**Sodium/hydrogen exchanger 9 (SLC9A9) in Homo sapiens [Q8IVB4]**

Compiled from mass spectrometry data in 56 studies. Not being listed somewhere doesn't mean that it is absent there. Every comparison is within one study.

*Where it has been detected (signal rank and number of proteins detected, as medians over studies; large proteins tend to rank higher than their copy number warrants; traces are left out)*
- platelets — no. 710 of 3300 (6 studies, 530 to 1300)
- iPSC-derived macrophages — no. 1500 of 7200 (2 studies, 1200 to 1800)
- thrombus — no. 640 of 1200 (1 study)
- blood platelets — no. 1200 of 3200 (3 studies, 890 to 1300)
- peripheral blood mononuclear cells — no. 2300 of 6300 (3 studies, 1500 to 3000)
- occipital artery — no. 2200 of 4200 (1 study)
- dermal fibroblasts — no. 2900 of 6300 (2 studies, 1300 to 4500)
- cultured adipocytes — no. 2900 of 6000 (1 study)
- tonsil — no. 2700 of 5000 (1 study)
- macrophages — no. 2400 of 3900 (1 study)
- sperm — no. 2800 of 5000 (1 study)
- head and neck squamous cell carcinoma tumor — no. 4000 of 9200 (1 study)
- synovial membrane — no. 3500 of 7000 (1 study)
- aortic valve — no. 2700 of 3800 (1 study)
- monocyte-derived macrophages — no. 3300 of 5700 (2 studies, 2800 to 3900)
- synovial fibroblasts — no. 3400 of 6000 (1 study)
- temporal artery — no. 2900 of 4200 (1 study)
- thoracic aorta — no. 3900 of 6800 (1 study)
- microglia — no. 4100 of 7200 (1 study)
- MM.1S cells — no. 4200 of 6900 (2 studies, 3800 to 4600)
- anterior lens capsule — no. 3700 of 5500 (1 study)
- organotypic epidermis — no. 4200 of 6700 (1 study)
- hepatic stellate cells — no. 4300 of 6400 (1 study)

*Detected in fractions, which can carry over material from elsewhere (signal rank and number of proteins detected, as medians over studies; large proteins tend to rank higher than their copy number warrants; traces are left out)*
- blood plasma, extracellular vesicles — no. 410 of 2700 (2 studies, 320 to 510)
- RPMI 8226 cells, cell surface — no. 830 of 3400 (1 study)

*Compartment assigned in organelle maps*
- plasma membrane — iNeurons

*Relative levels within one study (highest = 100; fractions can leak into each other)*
- Kupffer cells 100, hepatic stellate cells 4, liver sinusoidal endothelial cells 2
- COG-LL-394h cells 100, COG-LL-355h cells 44, COG-LL-356h cells 37, SUP-B15 cells 32, down to ALL-SIL cells 4

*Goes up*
- gefitinib (24 h) vs untreated, both with control siRNA, in human A431 epidermoid carcinoma cells: 1.4x (n=3)
- gefitinib (48 h) vs untreated, both with control siRNA, in human A431 epidermoid carcinoma cells: 2.6x (n=3)
- conversion into adipocyte-like cells vs non-converted fibroblasts, in normal human dermal fibroblasts cultured in vitro: quantified only in Adipocyte-like (n=6)
- serum starvation (0.01% FBS, 1 day) vs complete medium, in proliferative early-passage human IMR90 lung fibroblasts: 2.3x (n=3)
- day 1 vs day 0 of neuronal differentiation, in H9 human embryonic stem cells differentiating into induced neurons by NGN2 induction: 2x (n=2)
- day 2 vs day 0 of neuronal differentiation, in H9 human embryonic stem cells differentiating into induced neurons by NGN2 induction: 1.9x (n=2)
- day 4 vs day 0 of neuronal differentiation, in H9 human embryonic stem cells differentiating into induced neurons by NGN2 induction: 1.9x (n=2)
- day 6 vs day 0 of neuronal differentiation, in H9 human embryonic stem cells differentiating into induced neurons by NGN2 induction: 2.1x (n=2); this study has 3 more such comparisons
- differentiation day 1 (24 h) vs proliferating myoblasts (day -1), in immortalized human KM155C25 skeletal muscle satellite cells: 1.4x (n=3)
- differentiation day 2 (48 h) vs proliferating myoblasts (day -1), in immortalized human KM155C25 skeletal muscle satellite cells: 1.4x (n=3)
- differentiation day 3 (72 h) vs proliferating myoblasts (day -1), in immortalized human KM155C25 skeletal muscle satellite cells: 1.8x (n=3)
- differentiation day 4 (96 h) vs proliferating myoblasts (day -1), in immortalized human KM155C25 skeletal muscle satellite cells: 1.9x (n=3)
- M2c (M-CSF, then IL-10) vs M1 (GM-CSF, then LPS and IFN-γ), in primary human monocyte-derived macrophages differentiated in vitro from blood CD14+ monocytes: quantified only in M2c (n=4)
- reconditioning with whole blood vs decellularized, in tissue-engineered human veins: 2.7x (n=15)

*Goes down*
- adrenocortical tumour vs normal adrenal tissue, in adrenal gland tissue from children: 2.6x (n=32)
- EBV infection (2 days) vs uninfected, in primary B cells isolated from human peripheral blood and cultured: 1.9x (n=3)
- EBV infection (4 days) vs uninfected, in primary B cells isolated from human peripheral blood and cultured: 3.8x (n=3)
- EBV infection (7 days) vs uninfected, in primary B cells isolated from human peripheral blood and cultured: 2.9x (n=3)
- EBV infection (14 days) vs uninfected, in primary B cells isolated from human peripheral blood and cultured: 2.1x (n=3)
- EBV infection (28 days) vs uninfected, in primary B cells isolated from human peripheral blood and cultured: 2.1x (n=3)
- colon tumour vs non-tumour mucosa, in extracellular vesicles isolated from the interstitium of human colon tissue: 3.6x (n=10)
- MARCHF6 knockout vs non-targeting control, in human HEK293T cells: 1.6x (n=3)
- 14 days on 3D PDMS scaffolds vs day 0, in CD34-positive hematopoietic stem cells from mobilized peripheral blood of healthy donors, expanded in vitro: 2.7x (n=4)
- iPSC 201B7 vs parental dermal fibroblasts, in human induced pluripotent stem cells 201B7 vs human dermal fibroblasts HDF1388 in culture: quantified only in Fibroblasts (n=3)
- 10 µM TBBPS vs DMSO (4 days), in in vitro differentiated human SGBS adipocytes: 2.4x (n=4)
- 10 µM TBBPS vs DMSO (8 days), in in vitro differentiated human SGBS adipocytes: 1.6x (n=4)

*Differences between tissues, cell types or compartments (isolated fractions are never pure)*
- primary adipocytes vs stromal vascular fraction, in Homo sapiens: 7.3x higher (n=7)
- membrane/organelle fraction vs cytosol, resting cells, in Homo sapiens CD4+ T cells: 3.2x higher (n=3)
- fibroblast-like synoviocytes vs mesenchymal stromal cells, in Homo sapiens: 4.9x higher (n=5)

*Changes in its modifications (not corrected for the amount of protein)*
- S612 phosphorylation (Q8IVB4): CRP-XL (10 µg/ml, 5 min) vs resting, in washed blood platelets from healthy adult volunteers: 9.6x higher (n=5)
- T615 phosphorylation (Q8IVB4): CRP-XL (10 µg/ml, 5 min) vs resting, in washed blood platelets from healthy adult volunteers: 1.8x higher (n=5)
- Y631 phosphotyrosine (Q8IVB4): CRP-XL (10 µg/ml, 5 min) vs resting, in washed blood platelets from healthy adult volunteers: 3.2x higher (n=5)
- Y631 phosphotyrosine (Q8IVB4): BTK L528W vs wild-type BTK, both DMSO-treated, in human TMD8 lymphoma cells expressing BTK: 1.5x higher (n=2)
- Y631 phosphotyrosine (Q8IVB4): pirtobrutinib vs DMSO in wild-type BTK cells, in human TMD8 lymphoma cells expressing BTK: 1.7x higher (n=2)
- Y631 phosphotyrosine (Q8IVB4): pirtobrutinib vs DMSO in BTK L528W cells, in human TMD8 lymphoma cells expressing BTK: 1.8x higher (n=3)